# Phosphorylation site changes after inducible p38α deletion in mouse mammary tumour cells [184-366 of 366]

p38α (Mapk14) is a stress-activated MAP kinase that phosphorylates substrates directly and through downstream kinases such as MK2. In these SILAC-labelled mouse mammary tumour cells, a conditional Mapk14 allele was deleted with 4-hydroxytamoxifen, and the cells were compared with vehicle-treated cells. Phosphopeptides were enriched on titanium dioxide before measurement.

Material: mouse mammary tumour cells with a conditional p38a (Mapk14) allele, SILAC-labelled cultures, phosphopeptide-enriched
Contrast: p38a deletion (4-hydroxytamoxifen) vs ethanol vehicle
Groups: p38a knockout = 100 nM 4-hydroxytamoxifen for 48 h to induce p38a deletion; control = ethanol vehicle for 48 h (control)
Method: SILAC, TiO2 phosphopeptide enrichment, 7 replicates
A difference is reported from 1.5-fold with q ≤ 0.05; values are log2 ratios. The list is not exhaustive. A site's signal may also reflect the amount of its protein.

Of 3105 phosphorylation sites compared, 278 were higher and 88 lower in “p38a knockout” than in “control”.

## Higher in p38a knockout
Gene	Residue	Accession	Name	Log2 fold change	Replicates agreeing	q
Arhgef12	S1176	Q8R4H2	Rho guanine nucleotide exchange factor 12	+1.1	5/5	7e-05
Pdcd4	S94	Q61823	Programmed cell death protein 4	+1.1	5/5	0.0008
Rad23a	T94	P54726	UV excision repair protein RAD23 homolog A	+1.1	3/3	0.001
Psmd1	S315	Q3TXS7	26S proteasome non-ATPase regulatory subunit 1	+1.1	7/7	2e-06
Mdm2	S163	P23804	E3 ubiquitin-protein ligase Mdm2	+1.1	7/7	0.0003
Med24	S870	Q99K74	Mediator of RNA polymerase II transcription subunit 24	+1.1	2/2	0.03
Pafah1b2	S2	Q61206	Platelet-activating factor acetylhydrolase IB subunit alpha2	+1.1	7/7	1e-05
Ppp1r18	S234	Q8BQ30	Phostensin	+1.1	7/7	5e-06
Nes	S731	Q6P5H2	Nestin	+1.1	7/7	4e-06
Twf1	S143	Q91YR1	Twinfilin-1	+1.0	4/4	0.0008
Sorbs2	S381	Q3UTJ2	Sorbin and SH3 domain-containing protein 2	+1.0	7/7	9e-05
Prrc2b	S793	Q7TPM1	Protein PRRC2B	+1.0	7/7	1e-06
Cgnl1	S203	Q6AW69	Cingulin-like protein 1	+1.0	7/7	4e-06
Sorbs2	S378	Q3UTJ2	Sorbin and SH3 domain-containing protein 2	+1.0	7/7	4e-05
Pdlim1	S144	O70400	PDZ and LIM domain protein 1	+1.0	2/2	0.007
Arhgef5	S169	E9Q7D5	Rho guanine nucleotide exchange factor 5	+1.0	4/4	0.0003
Lgalsl	S25	Q8VED9	Galectin-related protein	+1.0	7/7	7e-05
Lad1	S240	P57016	Ladinin-1	+1.0	7/7	9e-06
Cdc23	T562	Q8BGZ4	Cell division cycle protein 23 homolog	+1.0	3/3	0.02
Cgnl1	S257	Q6AW69	Cingulin-like protein 1	+1.0	7/7	9e-06
Cast	S219	P51125	Calpastatin	+1.0	7/7	2e-06
Arfgap3	S331	Q9D8S3	ADP-ribosylation factor GTPase-activating protein 3	+1.0	3/3	0.004
Marcks	S138	P26645	Myristoylated alanine-rich C-kinase substrate	+1.0	7/7	5e-06
Nes	S728	Q6P5H2	Nestin	+1.0	5/5	0.0002
Vim	S56	P20152	Vimentin	+1.0	2/2	0.008
Pstpip1	S298	P97814	Proline-serine-threonine phosphatase-interacting protein 1	+1.0	4/4	0.005
Sorbs2	T357	Q3UTJ2	Sorbin and SH3 domain-containing protein 2	+1.0	5/5	0.0001
Zmym5	S188	Q3U2E2	Zinc finger MYM-type protein 5	+1.0	2/2	0.01
Arhgef5	T168	E9Q7D5	Rho guanine nucleotide exchange factor 5	+1.0	3/3	0.004
Cavin2	S288	Q63918	Caveolae-associated protein 2	+1.0	6/6	8e-06
Anapc1	S688	P53995	Anaphase-promoting complex subunit 1	+1.0	3/3	0.002
Cgnl1	S199	Q6AW69	Cingulin-like protein 1	+1.0	7/7	5e-06
Rem2	S296	Q8VEL9	GTP-binding protein REM 2	+1.0	7/7	2e-06
Cfdp1	S203	O88271	Craniofacial development protein 1	+1.0	4/4	0.002
Sorbs2	S358	Q3UTJ2	Sorbin and SH3 domain-containing protein 2	+1.0	4/4	0.0002
Cavin2	S293	Q63918	Caveolae-associated protein 2	+1.0	7/7	1e-05
Huwe1	S3663	Q7TMY8	E3 ubiquitin-protein ligase HUWE1	+1.0	4/4	0.001
Copa	S173	Q8CIE6	Coatomer subunit alpha	+1.0	7/7	0.0009
Dync1li1	T512	Q8R1Q8	Cytoplasmic dynein 1 light intermediate chain 1	+1.0	2/2	0.03
Arhgef40	S1478	Q3UPH7	Rho guanine nucleotide exchange factor 40	+1.0	5/5	7e-05
Txlna	S515	Q6PAM1	Alpha-taxilin	+1.0	7/7	0.002
Grk2	S670	Q99MK8	Beta-adrenergic receptor kinase 1	+1.0	3/3	0.002
Otud7b	S680	B2RUR8	OTU domain-containing protein 7B	+1.0	6/6	1e-05
Eif4b	S504	Q8BGD9	Eukaryotic translation initiation factor 4B	+1.0	5/6	0.05
Cavin2	S287	Q63918	Caveolae-associated protein 2	+0.9	4/4	0.0006
Flnb	S2478	Q80X90	Filamin-B	+0.9	7/7	1e-05
Scrib	S1284	Q80U72	Protein scribble homolog	+0.9	4/4	0.002
Ube4b	S31	Q9ES00	Ubiquitin conjugation factor E4 B	+0.9	4/4	0.003
Nedd4l	S332	Q8CFI0	E3 ubiquitin-protein ligase NEDD4-like	+0.9	6/6	3e-05
Stk24	S4	Q99KH8	Serine/threonine-protein kinase 24	+0.9	6/7	0.002
Srrm2	S1343	Q8BTI8	Serine/arginine repetitive matrix protein 2	+0.9	7/7	2e-06
Prrc2a	T377	Q7TSC1	Protein PRRC2A	+0.9	5/5	0.0007
Hmga1	S36	P17095	High mobility group protein HMG-I/HMG-Y	+0.9	7/7	4e-05
Cobll1	S993	Q3UMF0	Cordon-bleu protein-like 1	+0.9	7/7	5e-06
Ptpn12	T746	P35831	Tyrosine-protein phosphatase non-receptor type 12	+0.9	4/4	0.0007
Sorbs1	S55	Q62417	Sorbin and SH3 domain-containing protein 1	+0.9	2/2	0.03
Tnks1bp1	S602	P58871	182 kDa tankyrase-1-binding protein	+0.9	6/6	2e-05
Cgnl1	T250	Q6AW69	Cingulin-like protein 1	+0.9	3/3	0.004
Wdr44	S50	Q6NVE8	WD repeat-containing protein 44	+0.9	6/6	2e-05
Sorbs1	S58	Q62417	Sorbin and SH3 domain-containing protein 1	+0.9	3/3	0.005
Arhgef40	S226	Q3UPH7	Rho guanine nucleotide exchange factor 40	+0.9	3/3	0.003
Mybbp1a	T1162	Q7TPV4	Myb-binding protein 1A	+0.9	3/3	0.006
Nedd4l	T331	Q8CFI0	E3 ubiquitin-protein ligase NEDD4-like	+0.9	6/6	7e-05
Hmga1	S44	P17095	High mobility group protein HMG-I/HMG-Y	+0.9	3/3	0.002
Rab3ip	S218	Q68EF0	Rab-3A-interacting protein	+0.9	3/3	0.003
Gorasp2	S418	Q99JX3	Golgi reassembly-stacking protein 2	+0.9	4/4	0.0003
Ensa	S2	P60840	Alpha-endosulfine	+0.9	6/6	0.0003
Mmp10	S132	O55123	Stromelysin-2	+0.9	7/7	4e-06
Sytl1	S120	Q99N80	Synaptotagmin-like protein 1	+0.9	5/5	0.004
Elf4	T635	Q9Z2U4	ETS-related transcription factor Elf-4	+0.9	3/3	0.002
Cgnl1	S252	Q6AW69	Cingulin-like protein 1	+0.9	6/6	7e-05
Hspbp1	S349	Q99P31	Hsp70-binding protein 1	+0.9	4/4	0.001
Arfgef2	S218	A2A5R2	Brefeldin A-inhibited guanine nucleotide-exchange protein 2	+0.9	6/6	0.0004
Palmd	S384	Q9JHU2	Palmdelphin	+0.9	2/2	0.02
Zyx	S336	Q62523	Zyxin	+0.8	7/7	1e-05
Igf2bp2	S161	Q5SF07	Insulin-like growth factor 2 mRNA-binding protein 2	+0.8	4/5	0.01
Zc3hav1	S564	Q3UPF5	Zinc finger CCCH-type antiviral protein 1	+0.8	5/5	0.0001
Jun	T62	P05627	Transcription factor Jun	+0.8	2/2	0.02
Arhgef12	S341	Q8R4H2	Rho guanine nucleotide exchange factor 12	+0.8	4/4	0.002
Tjap1	S224	Q9DCD5	Tight junction-associated protein 1	+0.8	5/5	0.0004
Map1b	S1307	P14873	Microtubule-associated protein 1B	+0.8	7/7	0.0004
Wdr81	S1570	Q5ND34	WD repeat-containing protein 81	+0.8	4/4	0.002
Mov10	S970	P23249	Putative helicase MOV-10	+0.8	6/6	0.0006
Arhgef40	S1436	Q3UPH7	Rho guanine nucleotide exchange factor 40	+0.8	7/7	6e-05
Flna	S2329	Q8BTM8	Filamin-A	+0.8	2/2	0.01
Cast	T216	P51125	Calpastatin	+0.8	5/5	0.005
Septin9	S30	Q80UG5	Septin-9	+0.8	7/7	0.0008
Jpt2	S97	Q6PGH2	Jupiter microtubule associated homolog 2	+0.8	7/7	9e-05
Hspbp1	S348	Q99P31	Hsp70-binding protein 1	+0.8	3/3	0.003
Map1b	S1317	P14873	Microtubule-associated protein 1B	+0.8	5/5	0.0002
Tp53	S312	P02340	Cellular tumor antigen p53	+0.8	2/2	0.02
Samd4a	S420	Q8CBY1	Protein Smaug homolog 1	+0.8	4/4	0.004
Cxadr	S332	P97792	Coxsackievirus and adenovirus receptor homolog	+0.8	6/6	0.0008
Nes	S1837	Q6P5H2	Nestin	+0.8	7/7	1e-05
Ndel1	S198	Q9ERR1	Nuclear distribution protein nudE-like 1	+0.8	4/4	0.01
Lad1	S367	P57016	Ladinin-1	+0.8	7/7	7e-06
Prrc2a	S378	Q7TSC1	Protein PRRC2A	+0.8	2/2	0.01
Foxo3	S7 and/or S12	Q9WVH4	Forkhead box protein O3	+0.8	3/3	0.004
Ptpn12	S748	P35831	Tyrosine-protein phosphatase non-receptor type 12	+0.8	4/4	0.005
Ogfr	S403	Q99PG2	Opioid growth factor receptor	+0.8	7/7	7e-05
Arhgap1	S51	Q5FWK3	Rho GTPase-activating protein 1	+0.8	5/5	0.0001
Sec31a	S801	Q3UPL0	Protein transport protein Sec31A	+0.8	2/2	0.01
Cttnbp2nl	S559	Q99LJ0	CTTNBP2 N-terminal-like protein	+0.8	7/7	0.0001
Washc2	S723	Q6PGL7	WASH complex subunit 2	+0.8	3/3	0.02
U2surp	S67	Q6NV83	U2 snRNP-associated SURP motif-containing protein	+0.8	7/7	7e-05
Ranbp2	T2646	Q9ERU9	E3 SUMO-protein ligase RanBP2	+0.8	2/2	0.01
Nisch	S543	Q80TM9	Nischarin	+0.8	7/7	9e-06
Wnk1	S2367	P83741	Serine/threonine-protein kinase WNK1	+0.7	7/7	9e-06
Map1b	S1013	P14873	Microtubule-associated protein 1B	+0.7	2/2	0.02
Tp53bp2	S410	Q8CG79	Apoptosis-stimulating of p53 protein 2	+0.7	2/2	0.01
Pard3	S695	Q99NH2	Partitioning defective 3 homolog	+0.7	2/2	0.02
Smarcc2	S347	Q6PDG5	SWI/SNF complex subunit SMARCC2	+0.7	7/7	6e-05
Ccdc97	S210	Q9DBT3	Coiled-coil domain-containing protein 97	+0.7	2/2	0.02
Akap12	S584	Q9WTQ5	A-kinase anchor protein 12	+0.7	2/2	0.02
Xrn2	S473	Q9DBR1	5'-3' exoribonuclease 2	+0.7	4/4	0.006
Pdlim5	S332	Q8CI51	PDZ and LIM domain protein 5	+0.7	7/7	7e-05
Ablim1	S411	Q8K4G5	Actin-binding LIM protein 1	+0.7	7/7	9e-05
Zzef1	S2406	Q5SSH7	Zinc finger ZZ-type and EF-hand domain-containing protein 1	+0.7	5/5	0.0008
Cep170b	S1166	Q80U49	Centrosomal protein of 170 kDa protein B	+0.7	3/3	0.01
Hmga2	S104	P52927	High mobility group protein HMGI-C	+0.7	6/6	0.0002
Myo9b	S1371	Q9QY06	Unconventional myosin-IXb	+0.7	4/4	0.01
Elf4	S633	Q9Z2U4	ETS-related transcription factor Elf-4	+0.7	3/3	0.009
Xrn2	S470	Q9DBR1	5'-3' exoribonuclease 2	+0.7	5/5	0.009
Map1b	S1788	P14873	Microtubule-associated protein 1B	+0.7	7/7	0.0001
Znf185	S66	Q62394	Zinc finger protein 185	+0.7	4/4	0.001
Nhsl3	S886	A2A7S8	NHS-like protein 3	+0.7	2/2	0.02
Bicd2	S604	Q921C5	Protein bicaudal D homolog 2	+0.7	4/4	0.0008
Kif11	S988	Q6P9P6	Kinesin-like protein KIF11	+0.7	4/4	0.02
Map1b	S1255	P14873	Microtubule-associated protein 1B	+0.7	3/3	0.01
Senp3	S175	Q9EP97	Sentrin-specific protease 3	+0.7	7/7	0.004
Hmga2	S100	P52927	High mobility group protein HMGI-C	+0.7	2/2	0.01
Lima1	S485	Q9ERG0	LIM domain and actin-binding protein 1	+0.7	4/4	0.001
Asap1	S1045	Q9QWY8	Arf-GAP with SH3 domain, ANK repeat and PH domain-containing protein 1	+0.7	4/4	0.03
Snap23	S110	O09044	Synaptosomal-associated protein 23	+0.7	7/7	0.0004
Eml4	S144	Q3UMY5	Echinoderm microtubule-associated protein-like 4	+0.7	2/2	0.03
Klhl9	S603	Q6ZPT1	Kelch-like protein 9	+0.7	4/4	0.002
Mybbp1a	S1280	Q7TPV4	Myb-binding protein 1A	+0.7	7/7	0.0004
Nifk	T261	Q91VE6	MKI67 FHA domain-interacting nucleolar phosphoprotein	+0.7	7/7	2e-05
Lima1	S488	Q9ERG0	LIM domain and actin-binding protein 1	+0.7	3/3	0.02
Larp1	T1048	Q6ZQ58	La-related protein 1	+0.7	3/3	0.009
Cgnl1	S262	Q6AW69	Cingulin-like protein 1	+0.7	6/6	0.0002
Trappc9	S953	Q3U0M1	Trafficking protein particle complex subunit 9	+0.7	5/5	0.0003
Rad23a	S123	P54726	UV excision repair protein RAD23 homolog A	+0.7	4/4	0.0008
Map2k2	S23	Q63932	Dual specificity mitogen-activated protein kinase kinase 2	+0.7	2/2	0.03
Trim2	S428	Q9ESN6	Tripartite motif-containing protein 2	+0.7	5/5	0.001
Irf2bpl	S641	Q8K3X4	Probable E3 ubiquitin-protein ligase IRF2BPL	+0.7	7/7	0.0005
Afg2a	S273	Q3UMC0	ATPase family gene 2 protein homolog A	+0.7	2/2	0.02
Rbm7	S125	Q9CQT2	RNA-binding protein 7	+0.7	3/3	0.01
Med24	S871	Q99K74	Mediator of RNA polymerase II transcription subunit 24	+0.7	4/4	0.001
Hmga2	S2	P52927	High mobility group protein HMGI-C	+0.6	6/6	0.0001
Cdc42bpb	S1695	Q7TT50	Serine/threonine-protein kinase MRCK beta	+0.6	4/5	0.04
Nifk	T257	Q91VE6	MKI67 FHA domain-interacting nucleolar phosphoprotein	+0.6	7/7	3e-05
Ptk2	S843	P34152	Focal adhesion kinase 1	+0.6	4/4	0.01
Ranbp2	S2641	Q9ERU9	E3 SUMO-protein ligase RanBP2	+0.6	6/6	0.0005
Bicd2	S614	Q921C5	Protein bicaudal D homolog 2	+0.6	2/2	0.02
Ndel1	S194	Q9ERR1	Nuclear distribution protein nudE-like 1	+0.6	5/5	0.008
Ap4e1	S962	Q80V94	AP-4 complex subunit epsilon-1	+0.6	2/2	0.02
Lmna	S652	P48678	Prelamin-A/C	+0.6	6/6	0.0003
Nup98	S1770	Q6PFD9	Nuclear pore complex protein Nup98-Nup96	+0.6	2/2	0.02
Nfkb2	T425	Q9WTK5	Nuclear factor NF-kappa-B p100 subunit	+0.6	7/7	5e-05
Wnk1	S2022	P83741	Serine/threonine-protein kinase WNK1	+0.6	3/3	0.006
Hdac6	S21	Q9Z2V5	Protein deacetylase HDAC6	+0.6	4/4	0.006
Tnfaip3	S571	Q60769	Tumor necrosis factor alpha-induced protein 3	+0.6	4/4	0.004
Znf281	S648	Q99LI5	Zinc finger protein 281	+0.6	4/4	0.004
Epb41l2	S555	O70318	Band 4.1-like protein 2	+0.6	3/3	0.005
Q91Z58	S368	Q91Z58	Uncharacterized protein C6orf132 homolog	+0.6	2/2	0.03
Otud4	S1000	B2RRE7	OTU domain-containing protein 4	+0.6	7/7	5e-05
Mprip	S219	P97434	Myosin phosphatase Rho-interacting protein	+0.6	3/3	0.009
Rbm4	S86	Q8C7Q4	RNA-binding protein 4	+0.6	3/3	0.005
Cast	S303	P51125	Calpastatin	+0.6	6/6	0.01
Tmem171	S2	Q4KL18	Transmembrane protein 171	+0.6	3/3	0.01
Basp1	S173	Q91XV3	Brain acid soluble protein 1	+0.6	2/2	0.04
Bola1	S123	Q9D8S9	BolA-like protein 1	+0.6	4/4	0.003
Q922M7	T197	Q922M7	Ashwin	+0.6	3/3	0.006
Jund	S249 and/or S253	P15066	Transcription factor JunD	+0.6	3/3	0.01
Mprip	S227	P97434	Myosin phosphatase Rho-interacting protein	+0.6	2/2	0.02
Map1b	S1789	P14873	Microtubule-associated protein 1B	+0.6	4/4	0.004
Afg2a	S244	Q3UMC0	ATPase family gene 2 protein homolog A	+0.6	7/7	0.0002
Ppp1r13l	S203	Q5I1X5	RelA-associated inhibitor	+0.6	2/2	0.03
Otud7b	S449	B2RUR8	OTU domain-containing protein 7B	+0.6	5/5	0.006
Cgnl1	Y266	Q6AW69	Cingulin-like protein 1	+0.6	2/2	0.02
Gatad2b	S487	Q8VHR5	Transcriptional repressor p66-beta	+0.6	7/7	3e-05
Aarsd1	S88	Q3THG9	Alanyl-tRNA editing protein Aarsd1	+0.6	6/7	0.01